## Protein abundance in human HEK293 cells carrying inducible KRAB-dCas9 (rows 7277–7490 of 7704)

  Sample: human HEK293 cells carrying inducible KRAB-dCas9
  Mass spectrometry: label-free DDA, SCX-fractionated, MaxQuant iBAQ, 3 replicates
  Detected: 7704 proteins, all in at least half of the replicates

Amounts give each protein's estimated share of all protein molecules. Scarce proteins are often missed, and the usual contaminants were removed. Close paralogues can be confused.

{"Rank": 7277, "Symbol": "SSH2", "Abundance (ppm)": 0.49, "Seen in": "3/3"}
{"Rank": 7278, "Symbol": "PRAME", "Abundance (ppm)": 0.49, "Seen in": "3/3"}
{"Rank": 7279, "Symbol": "FAM193A", "Abundance (ppm)": 0.49, "Seen in": "3/3"}
{"Rank": 7280, "Symbol": "ZNF646", "Abundance (ppm)": 0.49, "Seen in": "3/3"}
{"Rank": 7281, "Symbol": "ZNF649", "Abundance (ppm)": 0.49, "Seen in": "3/3"}
{"Rank": 7282, "Symbol": "ASAP3", "Abundance (ppm)": 0.49, "Seen in": "2/3"}
{"Rank": 7283, "Symbol": "CCDC14", "Abundance (ppm)": 0.49, "Seen in": "3/3"}
{"Rank": 7284, "Symbol": "UBN1", "Abundance (ppm)": 0.49, "Seen in": "3/3"}
{"Rank": 7285, "Symbol": "BRPF3", "Abundance (ppm)": 0.49, "Seen in": "3/3"}
{"Rank": 7286, "Symbol": "LRIG1", "Abundance (ppm)": 0.49, "Seen in": "3/3"}
{"Rank": 7287, "Symbol": "SNTA1", "Abundance (ppm)": 0.49, "Seen in": "3/3"}
{"Rank": 7288, "Symbol": "KBTBD4", "Abundance (ppm)": 0.49, "Seen in": "2/3"}
{"Rank": 7289, "Symbol": "NELL2", "Abundance (ppm)": 0.49, "Seen in": "2/3"}
{"Rank": 7290, "Symbol": "KLHL9", "Abundance (ppm)": 0.49, "Seen in": "3/3"}
{"Rank": 7291, "Symbol": "PLEKHA7", "Abundance (ppm)": 0.49, "Seen in": "3/3"}
{"Rank": 7292, "Symbol": "BMP7", "Abundance (ppm)": 0.49, "Seen in": "2/3"}
{"Rank": 7293, "Symbol": "BACH2", "Abundance (ppm)": 0.49, "Seen in": "3/3"}
{"Rank": 7294, "Symbol": "FAM200C", "Abundance (ppm)": 0.49, "Seen in": "2/3"}
{"Rank": 7295, "Symbol": "RPS6KA4", "Abundance (ppm)": 0.49, "Seen in": "3/3"}
{"Rank": 7296, "Symbol": "TAX1BP1", "Abundance (ppm)": 0.48, "Seen in": "3/3"}
{"Rank": 7297, "Symbol": "C16orf96", "Abundance (ppm)": 0.48, "Seen in": "2/3"}
{"Rank": 7298, "Symbol": "CDAN1", "Abundance (ppm)": 0.48, "Seen in": "3/3"}
{"Rank": 7299, "Symbol": "AMOTL2", "Abundance (ppm)": 0.48, "Seen in": "2/3"}
{"Rank": 7300, "Symbol": "FANCG", "Abundance (ppm)": 0.48, "Seen in": "2/3"}
{"Rank": 7301, "Symbol": "MTBP", "Abundance (ppm)": 0.48, "Seen in": "2/3"}
{"Rank": 7302, "Symbol": "ZNF202", "Abundance (ppm)": 0.48, "Seen in": "2/3"}
{"Rank": 7303, "Symbol": "KBTBD7", "Abundance (ppm)": 0.48, "Seen in": "2/3"}
{"Rank": 7304, "Symbol": "ESRP1", "Abundance (ppm)": 0.48, "Seen in": "3/3"}
{"Rank": 7305, "Symbol": "MCM8", "Abundance (ppm)": 0.48, "Seen in": "3/3"}
{"Rank": 7306, "Symbol": "EPC2", "Abundance (ppm)": 0.48, "Seen in": "3/3"}
{"Rank": 7307, "Symbol": "SCARF2", "Abundance (ppm)": 0.47, "Seen in": "3/3"}
{"Rank": 7308, "Symbol": "ZBED5", "Abundance (ppm)": 0.47, "Seen in": "3/3"}
{"Rank": 7309, "Symbol": "TMEM94", "Abundance (ppm)": 0.47, "Seen in": "3/3"}
{"Rank": 7310, "Symbol": "AFF1", "Abundance (ppm)": 0.47, "Seen in": "3/3"}
{"Rank": 7311, "Symbol": "TNFRSF8", "Abundance (ppm)": 0.47, "Seen in": "2/3"}
{"Rank": 7312, "Symbol": "ZNF616", "Abundance (ppm)": 0.47, "Seen in": "3/3"}
{"Rank": 7313, "Symbol": "HINFP", "Abundance (ppm)": 0.47, "Seen in": "2/3"}
{"Rank": 7314, "Symbol": "ZNFX1", "Abundance (ppm)": 0.47, "Seen in": "3/3"}
{"Rank": 7315, "Symbol": "CCDC186", "Abundance (ppm)": 0.47, "Seen in": "3/3"}
{"Rank": 7316, "Symbol": "TRIM56", "Abundance (ppm)": 0.46, "Seen in": "3/3"}
{"Rank": 7317, "Symbol": "EPHA2", "Abundance (ppm)": 0.46, "Seen in": "3/3"}
{"Rank": 7318, "Symbol": "HEXD", "Abundance (ppm)": 0.46, "Seen in": "2/3"}
{"Rank": 7319, "Symbol": "SPAG1", "Abundance (ppm)": 0.46, "Seen in": "3/3"}
{"Rank": 7320, "Symbol": "TUBB1", "Abundance (ppm)": 0.46, "Seen in": "2/3"}
{"Rank": 7321, "Symbol": "SERAC1", "Abundance (ppm)": 0.46, "Seen in": "3/3"}
{"Rank": 7322, "Symbol": "CCDC138", "Abundance (ppm)": 0.46, "Seen in": "3/3"}
{"Rank": 7323, "Symbol": "MCM10", "Abundance (ppm)": 0.45, "Seen in": "2/3"}
{"Rank": 7324, "Symbol": "GNA14", "Abundance (ppm)": 0.45, "Seen in": "2/3"}
{"Rank": 7325, "Symbol": "PATJ", "Abundance (ppm)": 0.45, "Seen in": "3/3"}
{"Rank": 7326, "Symbol": "ZNF267", "Abundance (ppm)": 0.45, "Seen in": "3/3"}
{"Rank": 7327, "Symbol": "TIAM1", "Abundance (ppm)": 0.45, "Seen in": "3/3"}
{"Rank": 7328, "Symbol": "DHRS13", "Abundance (ppm)": 0.45, "Seen in": "3/3"}
{"Rank": 7329, "Symbol": "DOT1L", "Abundance (ppm)": 0.45, "Seen in": "3/3"}
{"Rank": 7330, "Symbol": "PHF20", "Abundance (ppm)": 0.45, "Seen in": "2/3"}
{"Rank": 7331, "Symbol": "GCNT2", "Abundance (ppm)": 0.45, "Seen in": "2/3"}
{"Rank": 7332, "Symbol": "ZNF134", "Abundance (ppm)": 0.45, "Seen in": "2/3"}
{"Rank": 7333, "Symbol": "ARFGEF3", "Abundance (ppm)": 0.45, "Seen in": "3/3"}
{"Rank": 7334, "Symbol": "SEMA4C", "Abundance (ppm)": 0.45, "Seen in": "3/3"}
{"Rank": 7335, "Symbol": "NIBAN1", "Abundance (ppm)": 0.45, "Seen in": "3/3"}
{"Rank": 7336, "Symbol": "FLRT2", "Abundance (ppm)": 0.45, "Seen in": "2/3"}
{"Rank": 7337, "Symbol": "GZF1", "Abundance (ppm)": 0.44, "Seen in": "3/3"}
{"Rank": 7338, "Symbol": "NEU3", "Abundance (ppm)": 0.44, "Seen in": "2/3"}
{"Rank": 7339, "Symbol": "TRIM37", "Abundance (ppm)": 0.44, "Seen in": "2/3"}
{"Rank": 7340, "Symbol": "DOP1A", "Abundance (ppm)": 0.44, "Seen in": "3/3"}
{"Rank": 7341, "Symbol": "IRS1", "Abundance (ppm)": 0.44, "Seen in": "2/3"}
{"Rank": 7342, "Symbol": "ZFP37", "Abundance (ppm)": 0.44, "Seen in": "3/3"}
{"Rank": 7343, "Symbol": "DAAM1", "Abundance (ppm)": 0.44, "Seen in": "3/3"}
{"Rank": 7344, "Symbol": "ZFYVE26", "Abundance (ppm)": 0.44, "Seen in": "3/3"}
{"Rank": 7345, "Symbol": "ZSCAN25", "Abundance (ppm)": 0.44, "Seen in": "2/3"}
{"Rank": 7346, "Symbol": "TECPR1", "Abundance (ppm)": 0.44, "Seen in": "3/3"}
{"Rank": 7347, "Symbol": "CADPS2", "Abundance (ppm)": 0.44, "Seen in": "3/3"}
{"Rank": 7348, "Symbol": "TPST1", "Abundance (ppm)": 0.43, "Seen in": "2/3"}
{"Rank": 7349, "Symbol": "RASEF", "Abundance (ppm)": 0.43, "Seen in": "2/3"}
{"Rank": 7350, "Symbol": "DENND4B", "Abundance (ppm)": 0.43, "Seen in": "3/3"}
{"Rank": 7351, "Symbol": "KLHL26", "Abundance (ppm)": 0.43, "Seen in": "3/3"}
{"Rank": 7352, "Symbol": "FRAS1", "Abundance (ppm)": 0.43, "Seen in": "3/3"}
{"Rank": 7353, "Symbol": "PXDN", "Abundance (ppm)": 0.43, "Seen in": "3/3"}
{"Rank": 7354, "Symbol": "SH3RF3", "Abundance (ppm)": 0.43, "Seen in": "3/3"}
{"Rank": 7355, "Symbol": "USP37", "Abundance (ppm)": 0.43, "Seen in": "3/3"}
{"Rank": 7356, "Symbol": "ZNF184", "Abundance (ppm)": 0.43, "Seen in": "2/3"}
{"Rank": 7357, "Symbol": "ZFP90", "Abundance (ppm)": 0.43, "Seen in": "2/3"}
{"Rank": 7358, "Symbol": "SLC6A6", "Abundance (ppm)": 0.43, "Seen in": "2/3"}
{"Rank": 7359, "Symbol": "SLC12A6", "Abundance (ppm)": 0.42, "Seen in": "3/3"}
{"Rank": 7360, "Symbol": "PDE3B", "Abundance (ppm)": 0.42, "Seen in": "3/3"}
{"Rank": 7361, "Symbol": "NACC2", "Abundance (ppm)": 0.42, "Seen in": "2/3"}
{"Rank": 7362, "Symbol": "COLGALT2", "Abundance (ppm)": 0.42, "Seen in": "2/3"}
{"Rank": 7363, "Symbol": "CEP120", "Abundance (ppm)": 0.42, "Seen in": "3/3"}
{"Rank": 7364, "Symbol": "TBCCD1", "Abundance (ppm)": 0.42, "Seen in": "2/3"}
{"Rank": 7365, "Symbol": "ALKBH7", "Abundance (ppm)": 0.42, "Seen in": "2/3"}
{"Rank": 7366, "Symbol": "DDR1", "Abundance (ppm)": 0.42, "Seen in": "2/3"}
{"Rank": 7367, "Symbol": "STIL", "Abundance (ppm)": 0.42, "Seen in": "3/3"}
{"Rank": 7368, "Symbol": "TMEM87B", "Abundance (ppm)": 0.41, "Seen in": "2/3"}
{"Rank": 7369, "Symbol": "RETREG2", "Abundance (ppm)": 0.41, "Seen in": "2/3"}
{"Rank": 7370, "Symbol": "DENND2B", "Abundance (ppm)": 0.41, "Seen in": "3/3"}
{"Rank": 7371, "Symbol": "RAB11FIP5", "Abundance (ppm)": 0.41, "Seen in": "3/3"}
{"Rank": 7372, "Symbol": "DOCK6", "Abundance (ppm)": 0.41, "Seen in": "3/3"}
{"Rank": 7373, "Symbol": "FMNL3", "Abundance (ppm)": 0.41, "Seen in": "3/3"}
{"Rank": 7374, "Symbol": "PLCD3", "Abundance (ppm)": 0.41, "Seen in": "2/3"}
{"Rank": 7375, "Symbol": "PDP2", "Abundance (ppm)": 0.41, "Seen in": "2/3"}
{"Rank": 7376, "Symbol": "LAMC3", "Abundance (ppm)": 0.41, "Seen in": "2/3"}
{"Rank": 7377, "Symbol": "USP38", "Abundance (ppm)": 0.41, "Seen in": "3/3"}
{"Rank": 7378, "Symbol": "ALDH1A3", "Abundance (ppm)": 0.41, "Seen in": "2/3"}
{"Rank": 7379, "Symbol": "SESTD1", "Abundance (ppm)": 0.41, "Seen in": "2/3"}
{"Rank": 7380, "Symbol": "SEMA4D", "Abundance (ppm)": 0.41, "Seen in": "2/3"}
{"Rank": 7381, "Symbol": "HJURP", "Abundance (ppm)": 0.4, "Seen in": "3/3"}
{"Rank": 7382, "Symbol": "CBLB", "Abundance (ppm)": 0.4, "Seen in": "3/3"}
{"Rank": 7383, "Symbol": "ENOX2/ENOX1", "Abundance (ppm)": 0.4, "Seen in": "2/3"}
{"Rank": 7384, "Symbol": "LRIG2", "Abundance (ppm)": 0.4, "Seen in": "2/3"}
{"Rank": 7385, "Symbol": "TRIOBP", "Abundance (ppm)": 0.4, "Seen in": "3/3"}
{"Rank": 7386, "Symbol": "PHF20L1", "Abundance (ppm)": 0.4, "Seen in": "2/3"}
{"Rank": 7387, "Symbol": "VLDLR", "Abundance (ppm)": 0.4, "Seen in": "2/3"}
{"Rank": 7388, "Symbol": "ANKRD13C", "Abundance (ppm)": 0.4, "Seen in": "2/3"}
{"Rank": 7389, "Symbol": "COL26A1", "Abundance (ppm)": 0.4, "Seen in": "2/3"}
{"Rank": 7390, "Symbol": "TRPM7", "Abundance (ppm)": 0.4, "Seen in": "3/3"}
{"Rank": 7391, "Symbol": "DOCK5", "Abundance (ppm)": 0.4, "Seen in": "3/3"}
{"Rank": 7392, "Symbol": "C8orf76/ZHX1-C8orf76", "Abundance (ppm)": 0.4, "Seen in": "2/3"}
{"Rank": 7393, "Symbol": "TAP1", "Abundance (ppm)": 0.4, "Seen in": "2/3"}
{"Rank": 7394, "Symbol": "PFKFB4", "Abundance (ppm)": 0.4, "Seen in": "2/3"}
{"Rank": 7395, "Symbol": "MYORG", "Abundance (ppm)": 0.4, "Seen in": "2/3"}
{"Rank": 7396, "Symbol": "C6orf132", "Abundance (ppm)": 0.39, "Seen in": "3/3"}
{"Rank": 7397, "Symbol": "BTBD10", "Abundance (ppm)": 0.39, "Seen in": "2/3"}
{"Rank": 7398, "Symbol": "ATP1A2", "Abundance (ppm)": 0.39, "Seen in": "3/3"}
{"Rank": 7399, "Symbol": "EMSY", "Abundance (ppm)": 0.39, "Seen in": "3/3"}
{"Rank": 7400, "Symbol": "ZNF532", "Abundance (ppm)": 0.39, "Seen in": "3/3"}
{"Rank": 7401, "Symbol": "CEMIP2", "Abundance (ppm)": 0.39, "Seen in": "3/3"}
{"Rank": 7402, "Symbol": "ATXN7", "Abundance (ppm)": 0.39, "Seen in": "2/3"}
{"Rank": 7403, "Symbol": "TLN2", "Abundance (ppm)": 0.39, "Seen in": "3/3"}
{"Rank": 7404, "Symbol": "RUBCN", "Abundance (ppm)": 0.39, "Seen in": "2/3"}
{"Rank": 7405, "Symbol": "MAGED1", "Abundance (ppm)": 0.39, "Seen in": "2/3"}
{"Rank": 7406, "Symbol": "ZNF226", "Abundance (ppm)": 0.39, "Seen in": "3/3"}
{"Rank": 7407, "Symbol": "CHPF2", "Abundance (ppm)": 0.39, "Seen in": "3/3"}
{"Rank": 7408, "Symbol": "CEP152", "Abundance (ppm)": 0.38, "Seen in": "3/3"}
{"Rank": 7409, "Symbol": "ACAD10", "Abundance (ppm)": 0.38, "Seen in": "3/3"}
{"Rank": 7410, "Symbol": "GON4L", "Abundance (ppm)": 0.38, "Seen in": "3/3"}
{"Rank": 7411, "Symbol": "TXNDC16", "Abundance (ppm)": 0.38, "Seen in": "3/3"}
{"Rank": 7412, "Symbol": "RFX7", "Abundance (ppm)": 0.38, "Seen in": "2/3"}
{"Rank": 7413, "Symbol": "ZNF335", "Abundance (ppm)": 0.38, "Seen in": "2/3"}
{"Rank": 7414, "Symbol": "PLEKHO2", "Abundance (ppm)": 0.38, "Seen in": "3/3"}
{"Rank": 7415, "Symbol": "LRRC8E", "Abundance (ppm)": 0.38, "Seen in": "2/3"}
{"Rank": 7416, "Symbol": "AHI1", "Abundance (ppm)": 0.38, "Seen in": "3/3"}
{"Rank": 7417, "Symbol": "RBM20", "Abundance (ppm)": 0.38, "Seen in": "2/3"}
{"Rank": 7418, "Symbol": "COL6A2", "Abundance (ppm)": 0.38, "Seen in": "2/3"}
{"Rank": 7419, "Symbol": "LIFR", "Abundance (ppm)": 0.38, "Seen in": "3/3"}
{"Rank": 7420, "Symbol": "ALS2", "Abundance (ppm)": 0.38, "Seen in": "3/3"}
{"Rank": 7421, "Symbol": "DENND1A", "Abundance (ppm)": 0.38, "Seen in": "2/3"}
{"Rank": 7422, "Symbol": "CHD6", "Abundance (ppm)": 0.38, "Seen in": "3/3"}
{"Rank": 7423, "Symbol": "TRIM46", "Abundance (ppm)": 0.38, "Seen in": "2/3"}
{"Rank": 7424, "Symbol": "LRP6", "Abundance (ppm)": 0.37, "Seen in": "3/3"}
{"Rank": 7425, "Symbol": "ACVR2B", "Abundance (ppm)": 0.37, "Seen in": "2/3"}
{"Rank": 7426, "Symbol": "ITPR1", "Abundance (ppm)": 0.37, "Seen in": "3/3"}
{"Rank": 7427, "Symbol": "AASDH", "Abundance (ppm)": 0.37, "Seen in": "3/3"}
{"Rank": 7428, "Symbol": "ALMS1", "Abundance (ppm)": 0.37, "Seen in": "3/3"}
{"Rank": 7429, "Symbol": "ETV6", "Abundance (ppm)": 0.37, "Seen in": "2/3"}
{"Rank": 7430, "Symbol": "BCAM", "Abundance (ppm)": 0.37, "Seen in": "2/3"}
{"Rank": 7431, "Symbol": "JCAD", "Abundance (ppm)": 0.36, "Seen in": "3/3"}
{"Rank": 7432, "Symbol": "ZBTB41", "Abundance (ppm)": 0.36, "Seen in": "2/3"}
{"Rank": 7433, "Symbol": "MAP3K1", "Abundance (ppm)": 0.36, "Seen in": "3/3"}
{"Rank": 7434, "Symbol": "SHROOM3", "Abundance (ppm)": 0.36, "Seen in": "3/3"}
{"Rank": 7435, "Symbol": "IFT80/TRIM59", "Abundance (ppm)": 0.36, "Seen in": "3/3"}
{"Rank": 7436, "Symbol": "REXO1", "Abundance (ppm)": 0.36, "Seen in": "3/3"}
{"Rank": 7437, "Symbol": "ZNF280D", "Abundance (ppm)": 0.36, "Seen in": "2/3"}
{"Rank": 7438, "Symbol": "SIPA1", "Abundance (ppm)": 0.36, "Seen in": "2/3"}
{"Rank": 7439, "Symbol": "LOC400499", "Abundance (ppm)": 0.35, "Seen in": "3/3"}
{"Rank": 7440, "Symbol": "ATN1", "Abundance (ppm)": 0.35, "Seen in": "2/3"}
{"Rank": 7441, "Symbol": "PTPRG", "Abundance (ppm)": 0.35, "Seen in": "3/3"}
{"Rank": 7442, "Symbol": "WNK2", "Abundance (ppm)": 0.35, "Seen in": "3/3"}
{"Rank": 7443, "Symbol": "ICA1", "Abundance (ppm)": 0.35, "Seen in": "2/3"}
{"Rank": 7444, "Symbol": "PTPRJ", "Abundance (ppm)": 0.35, "Seen in": "3/3"}
{"Rank": 7445, "Symbol": "TPGS1", "Abundance (ppm)": 0.35, "Seen in": "2/3"}
{"Rank": 7446, "Symbol": "KMT2B", "Abundance (ppm)": 0.35, "Seen in": "3/3"}
{"Rank": 7447, "Symbol": "ZNF250", "Abundance (ppm)": 0.35, "Seen in": "2/3"}
{"Rank": 7448, "Symbol": "PIK3R2", "Abundance (ppm)": 0.34, "Seen in": "3/3"}
{"Rank": 7449, "Symbol": "PHLPP2", "Abundance (ppm)": 0.34, "Seen in": "2/3"}
{"Rank": 7450, "Symbol": "USP42", "Abundance (ppm)": 0.34, "Seen in": "3/3"}
{"Rank": 7451, "Symbol": "TRAPPC10", "Abundance (ppm)": 0.34, "Seen in": "3/3"}
{"Rank": 7452, "Symbol": "SALL1", "Abundance (ppm)": 0.34, "Seen in": "3/3"}
{"Rank": 7453, "Symbol": "BICD1", "Abundance (ppm)": 0.34, "Seen in": "3/3"}
{"Rank": 7454, "Symbol": "PNPLA6", "Abundance (ppm)": 0.34, "Seen in": "3/3"}
{"Rank": 7455, "Symbol": "DCBLD2", "Abundance (ppm)": 0.33, "Seen in": "2/3"}
{"Rank": 7456, "Symbol": "AKAP6", "Abundance (ppm)": 0.33, "Seen in": "2/3"}
{"Rank": 7457, "Symbol": "IFT140", "Abundance (ppm)": 0.33, "Seen in": "3/3"}
{"Rank": 7458, "Symbol": "ACTR3B", "Abundance (ppm)": 0.33, "Seen in": "2/3"}
{"Rank": 7459, "Symbol": "SZT2", "Abundance (ppm)": 0.33, "Seen in": "3/3"}
{"Rank": 7460, "Symbol": "CNTRL", "Abundance (ppm)": 0.33, "Seen in": "3/3"}
{"Rank": 7461, "Symbol": "TRMO", "Abundance (ppm)": 0.33, "Seen in": "2/3"}
{"Rank": 7462, "Symbol": "NIN", "Abundance (ppm)": 0.33, "Seen in": "3/3"}
{"Rank": 7463, "Symbol": "TBC1D1", "Abundance (ppm)": 0.33, "Seen in": "3/3"}
{"Rank": 7464, "Symbol": "TENM3", "Abundance (ppm)": 0.33, "Seen in": "3/3"}
{"Rank": 7465, "Symbol": "PPTC7", "Abundance (ppm)": 0.32, "Seen in": "2/3"}
{"Rank": 7466, "Symbol": "PAAT", "Abundance (ppm)": 0.32, "Seen in": "2/3"}
{"Rank": 7467, "Symbol": "MINK1", "Abundance (ppm)": 0.32, "Seen in": "3/3"}
{"Rank": 7468, "Symbol": "SYTL4", "Abundance (ppm)": 0.32, "Seen in": "2/3"}
{"Rank": 7469, "Symbol": "RRAGD", "Abundance (ppm)": 0.32, "Seen in": "2/3"}
{"Rank": 7470, "Symbol": "SIK2", "Abundance (ppm)": 0.32, "Seen in": "2/3"}
{"Rank": 7471, "Symbol": "ROR2", "Abundance (ppm)": 0.32, "Seen in": "3/3"}
{"Rank": 7472, "Symbol": "NFATC3", "Abundance (ppm)": 0.32, "Seen in": "2/3"}
{"Rank": 7473, "Symbol": "MIEF2", "Abundance (ppm)": 0.32, "Seen in": "2/3"}
{"Rank": 7474, "Symbol": "PNPLA8", "Abundance (ppm)": 0.32, "Seen in": "2/3"}
{"Rank": 7475, "Symbol": "TP53I3", "Abundance (ppm)": 0.32, "Seen in": "2/3"}
{"Rank": 7476, "Symbol": "ITPKC", "Abundance (ppm)": 0.32, "Seen in": "2/3"}
{"Rank": 7477, "Symbol": "CAMK1D", "Abundance (ppm)": 0.32, "Seen in": "2/3"}
{"Rank": 7478, "Symbol": "PPP2R3A", "Abundance (ppm)": 0.32, "Seen in": "3/3"}
{"Rank": 7479, "Symbol": "ZNF277", "Abundance (ppm)": 0.32, "Seen in": "2/3"}
{"Rank": 7480, "Symbol": "PHLDB2", "Abundance (ppm)": 0.31, "Seen in": "2/3"}
{"Rank": 7481, "Symbol": "FAM184A", "Abundance (ppm)": 0.31, "Seen in": "3/3"}
{"Rank": 7482, "Symbol": "HDAC4", "Abundance (ppm)": 0.31, "Seen in": "3/3"}
{"Rank": 7483, "Symbol": "PRR36", "Abundance (ppm)": 0.31, "Seen in": "2/3"}
{"Rank": 7484, "Symbol": "COL1A1", "Abundance (ppm)": 0.31, "Seen in": "2/3"}
{"Rank": 7485, "Symbol": "ZNF239", "Abundance (ppm)": 0.31, "Seen in": "2/3"}
{"Rank": 7486, "Symbol": "PRKCQ", "Abundance (ppm)": 0.31, "Seen in": "3/3"}
{"Rank": 7487, "Symbol": "KIAA1671", "Abundance (ppm)": 0.31, "Seen in": "3/3"}
{"Rank": 7488, "Symbol": "DNAJB14", "Abundance (ppm)": 0.31, "Seen in": "2/3"}
{"Rank": 7489, "Symbol": "MIER2", "Abundance (ppm)": 0.31, "Seen in": "2/3"}
{"Rank": 7490, "Symbol": "LAMB2", "Abundance (ppm)": 0.31, "Seen in": "2/3"}